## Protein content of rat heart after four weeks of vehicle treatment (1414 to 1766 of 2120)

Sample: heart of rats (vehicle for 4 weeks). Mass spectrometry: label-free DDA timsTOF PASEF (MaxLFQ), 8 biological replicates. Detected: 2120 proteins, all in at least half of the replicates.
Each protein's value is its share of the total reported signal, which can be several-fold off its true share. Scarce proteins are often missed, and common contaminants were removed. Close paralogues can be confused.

* Mylk [68 ppm]
* Cpne3 [68 ppm]
* Acly [68 ppm, detected in 5 of 8]
* Susd2 [67 ppm]
* Rps3 [67 ppm]
* Prkag1 [67 ppm]
* Ppfibp1 [67 ppm]
* Aarsd1 [67 ppm]
* Prrc2c [67 ppm]
* Spg7 [67 ppm]
* Carhsp1 [67 ppm]
* Rab22a [67 ppm]
* Ppp3ca [67 ppm]
* Msra [67 ppm]
* Upp1 [67 ppm]
* Basp1 [67 ppm]
* Acyp2 [67 ppm, detected in 5 of 8]
* Klc2 [66 ppm, detected in 7 of 8]
* M6pr [66 ppm]
* Sf3b3 [66 ppm]
* Klc1 [66 ppm]
* Kif1c [66 ppm]
* Nedd4 [66 ppm, detected in 7 of 8]
* Iba57 [66 ppm]
* Krt8 [66 ppm, detected in 6 of 8]
* Msrb3 [66 ppm]
* Oplah [65 ppm, detected in 7 of 8]
* Lancl1 [65 ppm, detected in 7 of 8]
* Ehd4 [65 ppm, detected in 7 of 8]
* Rpl26-ps1 [65 ppm]
* Pdcd6 [65 ppm]
* Armt1 [65 ppm]
* Sf3b1 [65 ppm]
* Rcsd1 [65 ppm]
* Tbc1d4 [65 ppm]
* Mavs [65 ppm]
* Clic5 [65 ppm, detected in 6 of 8]
* Ewsr1 [65 ppm, detected in 6 of 8]
* Tmod3 [65 ppm, detected in 5 of 8]
* Acp1 [65 ppm]
* Cdh13 [65 ppm]
* Sorbs3 [65 ppm]
* Sec23b [65 ppm, detected in 6 of 8]
* Specc1 [65 ppm, detected in 5 of 8]
* Mia2 [65 ppm, detected in 6 of 8]
* Dbnl [64 ppm, detected in 7 of 8]
* Klc4 [64 ppm]
* Anxa4 [64 ppm]
* Clpb [64 ppm, detected in 7 of 8]
* Sncg [64 ppm, detected in 7 of 8]
* Ube2m [64 ppm]
* Mrpl39 [64 ppm]
* Dctn4 [64 ppm]
* Gapdh-ps17 [64 ppm]
* Ensa [64 ppm]
* Snta1 [64 ppm]
* Mroh1 [64 ppm, detected in 7 of 8]
* Lrrc39 [64 ppm]
* Rab5b [63 ppm]
* Stat5a [63 ppm]
* Sf1 [63 ppm]
* Mthfd1 [63 ppm]
* Dnaja1 [63 ppm]
* Tomm34 [63 ppm]
* Plgrkt [63 ppm, detected in 6 of 8]
* Mrpl40 [63 ppm]
* Ndufaf1 [63 ppm]
* Manf [63 ppm, detected in 7 of 8]
* Acaa1b [63 ppm, detected in 7 of 8]
* Preb [63 ppm]
* Galk1 [63 ppm]
* Hmgn1 [63 ppm]
* Igtp [62 ppm, detected in 7 of 8]
* Snx6 [62 ppm]
* Rpl37a [62 ppm]
* Coro1a [62 ppm, detected in 7 of 8]
* Sik3 [62 ppm]
* Slk [62 ppm]
* Cox7a2l [62 ppm]
* Ctbp1 [62 ppm]
* Blmh [61 ppm, detected in 7 of 8]
* Srsf1 [61 ppm, detected in 7 of 8]
* Bnip3 [61 ppm, detected in 7 of 8]
* Nrap [61 ppm]
* Twf1 [61 ppm, detected in 7 of 8]
* Mvp [61 ppm]
* Rpl13 [61 ppm]
* Ahcyl1 [61 ppm, detected in 6 of 8]
* Mrps15 [60 ppm, detected in 7 of 8]
* Vps26b [60 ppm]
* Cds2 [60 ppm]
* Ehbp1l1 [60 ppm]
* Mbnl1 [60 ppm]
* Nhlrc2 [60 ppm, detected in 7 of 8]
* Eif3k [60 ppm]
* Snap23 [60 ppm]
* Tmem41b [60 ppm]
* Dnajb11 [60 ppm, detected in 7 of 8]
* Ogt [60 ppm, detected in 7 of 8]
* Tacc2 [60 ppm]
* Acp6 [60 ppm]
* Hp [60 ppm, detected in 5 of 8]
* Fdx1 [60 ppm]
* Gtpbp1 [60 ppm]
* Mcu [60 ppm, detected in 5 of 8]
* Bcas2 [60 ppm, detected in 6 of 8]
* Stxbp3 [59 ppm, detected in 7 of 8]
* Atxn10 [59 ppm, detected in 7 of 8]
* Ppp1r2 [59 ppm]
* Col14a1 [59 ppm]
* Akt1 [59 ppm]
* Fdx1 [59 ppm]
* Bola2 [59 ppm]
* Ampd3 [59 ppm]
* Add3 [59 ppm]
* Ivns1abp [59 ppm]
* Mmrn2 [59 ppm]
* Psmd11 [59 ppm]
* Vti1b [59 ppm]
* Atrx [58 ppm, detected in 5 of 8]
* Supv3l1 [58 ppm]
* Ank1 [58 ppm]
* Appl1 [58 ppm]
* Ranbp1 [58 ppm]
* Tstd3 [58 ppm, detected in 4 of 8]
* Mcts1 [58 ppm, detected in 7 of 8]
* Mrps23 [58 ppm, detected in 7 of 8]
* Rbm8a [58 ppm, detected in 7 of 8]
* Upf1 [58 ppm]
* Apmap [58 ppm]
* Numa1 [58 ppm]
* Me1 [58 ppm]
* Rnf14 [58 ppm]
* Gsta6 [58 ppm]
* Hsph1 [58 ppm]
* Aars2 [57 ppm, detected in 6 of 8]
* Cpox [57 ppm, detected in 7 of 8]
* Rasa1 [57 ppm, detected in 7 of 8]
* Txndc5 [57 ppm]
* Rtn3 [57 ppm]
* Edc4 [57 ppm]
* Apoh [57 ppm]
* Gstm1 [57 ppm]
* Hddc3 [57 ppm]
* Erlin2 [57 ppm]
* Bzw2 [57 ppm]
* Calu [57 ppm, detected in 6 of 8]
* Dhrs7 [57 ppm]
* Prodh1 [57 ppm, detected in 7 of 8]
* Iscu [56 ppm]
* Arhgef7 [56 ppm, detected in 6 of 8]
* Ttc1 [56 ppm]
* Psmd13 [56 ppm, detected in 7 of 8]
* Tmx2 [56 ppm, detected in 7 of 8]
* Cacnb2 [56 ppm]
* Banf1 [56 ppm]
* Eftud2 [56 ppm, detected in 6 of 8]
* Ubr4 [56 ppm]
* Fkbp8 [56 ppm]
* Ago2 [55 ppm]
* Sub1 [55 ppm, detected in 7 of 8]
* Ckap5 [55 ppm]
* Denr [55 ppm]
* Epb41l1 [55 ppm]
* Vasp [55 ppm]
* Enpep [55 ppm]
* Tars2 [55 ppm]
* Pabpc1 [55 ppm]
* Rhot2 [55 ppm, detected in 7 of 8]
* Tax1bp3 [54 ppm]
* Emilin1 [54 ppm]
* Hmgn2 [54 ppm]
* Cul1 [54 ppm]
* Syap1 [54 ppm]
* Sec61a2 [54 ppm, detected in 6 of 8]
* Rpl8 [54 ppm, detected in 7 of 8]
* Csrp2 [54 ppm]
* Cnbp [54 ppm]
* Drg2 [54 ppm, detected in 7 of 8]
* Cygb [54 ppm]
* Atpaf2 [54 ppm]
* Mief2 [54 ppm]
* Xpo7 [54 ppm, detected in 5 of 8]
* Rufy1 [54 ppm, detected in 7 of 8]
* Pds5a [54 ppm, detected in 5 of 8]
* Sf3a1 [54 ppm]
* Slc39a7 [54 ppm]
* Sun2 [53 ppm]
* Ncam1 [53 ppm, detected in 6 of 8]
* Igf2bp1 [53 ppm, detected in 4 of 8]
* Mrps22 [53 ppm, detected in 5 of 8]
* Epb41 [53 ppm]
* Asmtl [53 ppm, detected in 7 of 8]
* Mrps27 [53 ppm, detected in 7 of 8]
* Psmd9 [53 ppm]
* Erp44 [53 ppm]
* Pde4a [53 ppm, detected in 6 of 8]
* Atp6v1e1 [53 ppm, detected in 7 of 8]
* Rasip1 [53 ppm]
* Bcap29 [53 ppm]
* Eml2 [52 ppm]
* Hnrnpc [52 ppm]
* Ssb [52 ppm, detected in 7 of 8]
* Erh [52 ppm]
* Dhx9 [52 ppm]
* Rbpms [52 ppm]
* Eif4a3 [52 ppm, detected in 7 of 8]
* Naa15 [52 ppm]
* Itga1 [52 ppm]
* Ppp1r3d [52 ppm]
* Ccdc90b [52 ppm, detected in 5 of 8]
* Nans [52 ppm]
* Esyt2 [52 ppm]
* Tgfbi [52 ppm]
* Ccdc127 [52 ppm]
* Poldip2 [52 ppm]
* Apoa4 [52 ppm]
* Pip4k2b [52 ppm]
* Pabpn1 [52 ppm]
* Pkn3 [52 ppm, detected in 7 of 8]
* Glrx3 [52 ppm]
* Hip1r [52 ppm, detected in 6 of 8]
* RGD1563099 [52 ppm]
* Rab5a [52 ppm]
* Mmaa [52 ppm, detected in 6 of 8]
* Ptbp1 [51 ppm, detected in 5 of 8]
* Tcea1 [51 ppm]
* Pin1 [51 ppm, detected in 5 of 8]
* Gpt [51 ppm]
* Tpmt [51 ppm]
* Hyou1 [51 ppm]
* Tinagl1 [51 ppm]
* Nmnat3 [51 ppm]
* Ppp2ca [51 ppm]
* Tnks1bp1 [51 ppm]
* Uqcr10 [50 ppm, detected in 5 of 8]
* Pank4 [50 ppm]
* Ttll12 [50 ppm]
* Mrps31 [50 ppm]
* Lasp1 [50 ppm]
* Lage3 [50 ppm]
* Serpina3m [50 ppm]
* H2az1 [50 ppm]
* P11517 – Hemoglobin subunit beta-2 [50 ppm, detected in 5 of 8]
* Sar1a [49 ppm]
* Timm21 [49 ppm]
* Gmpr2 [49 ppm]
* Nde1 [49 ppm, detected in 7 of 8]
* Sec61a1 [49 ppm, detected in 7 of 8]
* Sgpl1 [49 ppm, detected in 7 of 8]
* Apex1 [49 ppm]
* Hook3 [49 ppm, detected in 7 of 8]
* Alpk3 [49 ppm]
* Vps13d [49 ppm, detected in 5 of 8]
* Trim28 [48 ppm]
* Slc25a46 [48 ppm, detected in 5 of 8]
* Cpped1 [48 ppm, detected in 5 of 8]
* Rala [48 ppm, detected in 6 of 8]
* Rabggta [48 ppm]
* Vps13a [48 ppm, detected in 6 of 8]
* Grb2 [48 ppm]
* Amacr [48 ppm]
* Nsf [48 ppm, detected in 6 of 8]
* Etl4 [48 ppm]
* Lyrm1 [48 ppm, detected in 7 of 8]
* Stub1 [48 ppm]
* Kpna3 [48 ppm]
* Gng12 [47 ppm]
* Hddc2 [47 ppm]
* Mrpl15 [47 ppm, detected in 7 of 8]
* Cops4 [47 ppm]
* Tnik [47 ppm, detected in 4 of 8]
* Ppp1r7 [47 ppm]
* Pdcl3 [47 ppm]
* Map7d1 [47 ppm]
* Tpr [47 ppm]
* Ndrg1 [46 ppm]
* Ttr [46 ppm, detected in 7 of 8]
* Palld [46 ppm]
* Mix23 [46 ppm, detected in 7 of 8]
* Ap1m1 [46 ppm]
* Col4a2 [46 ppm]
* Mrps16 [45 ppm, detected in 7 of 8]
* Dcaf8 [45 ppm, detected in 7 of 8]
* Ppp5c [45 ppm, detected in 7 of 8]
* Usp14 [45 ppm]
* Mars1 [45 ppm]
* Ptpmt1 [45 ppm]
* Spcs2 [45 ppm]
* Sgca [45 ppm]
* Ptrh2 [45 ppm]
* Gbf1 [45 ppm, detected in 7 of 8]
* Sec62 [45 ppm]
* Lrrc47 [45 ppm, detected in 4 of 8]
* Msi2 [45 ppm]
* Igh-1a [45 ppm, detected in 5 of 8]
* Hnrnpul2 [45 ppm]
* Mrpl37 [45 ppm]
* C4 [45 ppm, detected in 7 of 8]
* Ecpas [45 ppm]
* Timm8b [44 ppm, detected in 7 of 8]
* Sgta [44 ppm]
* Rsu1 [44 ppm, detected in 6 of 8]
* Ptpn1 [44 ppm, detected in 5 of 8]
* Dync1li2 [44 ppm]
* Rcn3 [44 ppm, detected in 7 of 8]
* Fbln1 [44 ppm]
* Dnajb6 [44 ppm, detected in 6 of 8]
* Mrps9 [44 ppm]
* Cab39 [44 ppm, detected in 7 of 8]
* Mapk9 [44 ppm]
* Pam16 [44 ppm, detected in 6 of 8]
* Ccar2 [44 ppm]
* Gbp2 [44 ppm]
* Hnrnpr [43 ppm, detected in 7 of 8]
* Fam114a2 [43 ppm, detected in 7 of 8]
* Rhog [43 ppm, detected in 6 of 8]
* Cenpv [43 ppm, detected in 5 of 8]
* Lman1 [43 ppm]
* Acap2 [43 ppm, detected in 4 of 8]
* Cspg4 [43 ppm, detected in 4 of 8]
* Uchl1 [43 ppm, detected in 7 of 8]
* Snx12 [43 ppm, detected in 7 of 8]
* Tars1 [43 ppm]
* Khdrbs1 [43 ppm]
* Srrt [43 ppm, detected in 6 of 8]
* Eif3d [43 ppm]
* Eif3m [43 ppm]
* Cope [43 ppm, detected in 4 of 8]
* Chchd6 [43 ppm]
* Ubxn4 [43 ppm]
* Myl12b [42 ppm, detected in 6 of 8]
* Mcam [42 ppm]
* Mtus1 [42 ppm]
* Picalm [42 ppm]
* Gls [42 ppm, detected in 7 of 8]
* Tsfm [42 ppm]
* Lrp1 [42 ppm]
* Cars [42 ppm]
* Eps15 [42 ppm, detected in 4 of 8]
* Arpc3 [42 ppm, detected in 7 of 8]
* Dysf [42 ppm]
* Hnrnph3 [42 ppm]
* Huwe1 [42 ppm]
* P08932 – T-kininogen 2 [41 ppm]
* Agfg1 [41 ppm, detected in 7 of 8]
* Ncln [41 ppm, detected in 6 of 8]
* AABR07034438.1 [41 ppm, detected in 7 of 8]
* Esyt1 [41 ppm]
* Zmpste24 [41 ppm, detected in 7 of 8]
* Hip1 [41 ppm]
* Stbd1 [41 ppm, detected in 7 of 8]
* Map2k3 [40 ppm, detected in 7 of 8]